Mia3, MIA SH3 domain ER export factor 3, Rattus norvegicus [A0A0G2JVM2]

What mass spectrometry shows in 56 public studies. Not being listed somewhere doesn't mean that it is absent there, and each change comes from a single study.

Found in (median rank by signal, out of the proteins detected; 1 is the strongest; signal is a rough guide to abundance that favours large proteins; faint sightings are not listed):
• neurointermediate lobe of pituitary — rank 200 of 7400 (2 studies, 170 to 240)
• INS-1E cells — rank 410 of 6300 (2 studies, 380 to 440)
• atrial cardiomyocytes — rank 470 of 4400 (1 study)
• R28 cells — rank 640 of 4200 (1 study)
• submandibular gland — rank 710 of 4700 (1 study)
• heart — rank 1200 of 6400 (3 studies, 710 to 1500)
• INS-1 cells — rank 1100 of 5000 (1 study)
• spermatids — rank 1000 of 4200 (1 study)
• primitive heart tube — rank 1300 of 7100 (1 study)
• cardiomyocytes — rank 1200 of 5500 (1 study)
• spermatocytes — rank 1100 of 4300 (1 study)
• heart primordium — rank 1400 of 7200 (1 study)
• NR8383 cells — rank 1400 of 6000 (1 study)
• liver — rank 1100 of 3500 (9 studies, middle half 880 to 1300)
• bone marrow mesenchymal stromal cells — rank 1600 of 7300 (1 study)
• prostate — rank 1300 of 3900 (1 study)
• cortical neurons — rank 1500 of 4700 (1 study)
• astrocytes — rank 1400 of 3700 (1 study)
• cardiomyocyte-neuron co-culture — rank 1200 of 2500 (1 study)
• oligodendrocyte precursor cells — rank 1400 of 3400 (1 study)
• nucleus accumbens — rank 1900 of 5900 (2 studies, 1500 to 2400)
• glomerulus — rank 2000 of 6200 (1 study)
• cerebellum molecular layer — rank 1800 of 5100 (1 study)
• cerebellar white matter — rank 1800 of 4900 (1 study)
• kidney tubules — rank 2100 of 5900 (1 study)
• kidney — rank 2300 of 7300 (3 studies, 1600 to 3300)
• heart left ventricle — rank 1600 of 3400 (3 studies, 1100 to 2600)
• frontal cortex — rank 2200 of 5800 (2 studies, 1300 to 3200)
• spinal cord — rank 2500 of 6900 (2 studies)
• testis — rank 2100 of 4400 (2 studies, 2000 to 2200)
• hippocampus — rank 2400 of 5600 (5 studies, 1200 to 2900)
• RCS cells — rank 1900 of 3400 (1 study)
• cultured neuronal cells — rank 2700 of 6300 (1 study)
• lung — rank 3100 of 7600 (2 studies, 3000 to 3200)
• skeletal muscle — rank 2200 of 3400 (1 study)
• medial prefrontal cortex — rank 2700 of 4500 (1 study)
• Sertoli cells — rank 2600 of 4400 (1 study)
• trigeminal ganglion — rank 2800 of 4800 (1 study)

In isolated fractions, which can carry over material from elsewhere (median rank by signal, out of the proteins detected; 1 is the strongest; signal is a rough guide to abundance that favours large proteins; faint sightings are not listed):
• INS-1E cells, membranes — rank 170 of 9300 (1 study)
• L6 myoblasts, membranes — rank 420 of 6200 (1 study)
• kidney, mitochondria — rank 200 of 810 (1 study)
• right ventricle, mitochondria — rank 420 of 2500 (1 study)
• frontal cortex, synaptosomes — rank 700 of 6700 (1 study)
• INS-1E cells, nucleus — rank 1100 of 9300 (1 study)
• liver, microsomes — rank 1000 of 5400 (1 study)
• hippocampus, synaptoneurosomes — rank 970 of 3800 (1 study)

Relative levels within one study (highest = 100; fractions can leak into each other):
• fractions of INS-1E cells: membranes 100, whole 41, nucleus 18

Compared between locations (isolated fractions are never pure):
• membrane fraction vs total lysate — Rattus norvegicus INS-1E cells — 2-fold higher (n=3)
• nucleus vs total lysate — Rattus norvegicus INS-1E cells — 2.4-fold lower (n=3)
• kidney vs liver — Rattus norvegicus — 2.1-fold lower (n=3)
• lung vs kidney — Rattus norvegicus — 1.7-fold lower (n=4)
• testis vs liver — Rattus norvegicus — 1.5-fold lower (n=3)

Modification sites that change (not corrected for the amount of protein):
• S1362 phosphorylation (A0A0G2JVM2): hyperosmotic stress vs untreated — differentiated rat L6 myotubes — 3-fold higher (n=3)